Bos taurus SH3 and PX domain-containing protein 2B (SH3PXD2B)

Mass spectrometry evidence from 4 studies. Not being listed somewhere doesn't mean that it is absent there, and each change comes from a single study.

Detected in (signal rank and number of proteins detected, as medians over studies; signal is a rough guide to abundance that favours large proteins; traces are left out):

* myoblasts [rank 2200 of 4800 (1 study)]
* arcuate nucleus [rank 2200 of 4300 (1 study)]
* granulosa cells [rank 2900 of 4100 (1 study)]
* testis [rank 3100 of 4400 (1 study)]